## Proximity labelling of FOXQ1 neighbours in human HEK293T cells under Wnt activation

FOXQ1 is a forkhead-family transcription factor that is switched on abnormally in several cancers and is thought to act on Wnt/β-catenin target genes. Human HEK293T cells were transiently given either FOXQ1 fused to TurboID, an engineered biotin ligase that tags proteins lying close to it, or TurboID alone as a control. Both sets of cells were treated with CHIR99021, a GSK3 inhibitor that stabilises β-catenin and activates Wnt signalling, then pulsed with biotin. Biotinylated proteins were captured on streptavidin beads and compared between the two constructs.

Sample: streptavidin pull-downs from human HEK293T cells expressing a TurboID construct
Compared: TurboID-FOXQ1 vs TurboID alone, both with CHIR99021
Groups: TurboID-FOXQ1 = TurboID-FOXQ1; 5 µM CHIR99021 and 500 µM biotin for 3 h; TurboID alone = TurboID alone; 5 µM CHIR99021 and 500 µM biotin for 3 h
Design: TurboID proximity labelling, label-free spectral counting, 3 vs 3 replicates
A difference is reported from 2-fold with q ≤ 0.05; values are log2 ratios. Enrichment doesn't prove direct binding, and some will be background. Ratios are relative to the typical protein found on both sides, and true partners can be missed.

Of 2069 proteins compared, 14 were enriched.

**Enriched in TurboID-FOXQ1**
TPX2 – Targeting protein for Xklp2: +3.8, 3/3 agree
SPDL1 – Protein Spindly: +3.7, 3/3 agree
TRIR – Telomerase RNA component interacting RNase: +3.4, 3/3 agree
WDR70 – WD repeat-containing protein 70: +3.3, 3/3 agree
ENSA – Alpha-endosulfine: +2.9, 3/3 agree
ZFR – Zinc finger RNA-binding protein: +2.9, 3/3 agree
CLINT1 – Clathrin interactor 1: +2.3, 3/3 agree
SART1 – U4/U6.U5 tri-snRNP-associated protein 1: +2.0, 3/3 agree
MKI67 – Proliferation marker protein Ki-67: +1.8, 3/3 agree

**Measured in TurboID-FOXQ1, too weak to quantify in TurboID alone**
FOXQ1 – Forkhead box protein Q1: 3/3 replicates
RBM17 – Splicing factor 45: 3/3 replicates
NCOR1 – Nuclear receptor corepressor 1: 3/3 replicates
RBBP6 – E3 ubiquitin-protein ligase RBBP6: 3/3 replicates
HMCES – Abasic site processing protein HMCES: 3/3 replicates

FOXQ1 itself is recovered only with the fusion construct because it is the bait. Most of the other enriched proteins are nuclear, including the corepressor NCOR1, the splicing factors SART1 and RBM17, and chromatin- or mitosis-associated proteins such as TPX2, MKI67 and SPDL1. Proximity labelling marks neighbours as well as direct binders, so enrichment alone does not show a direct interaction.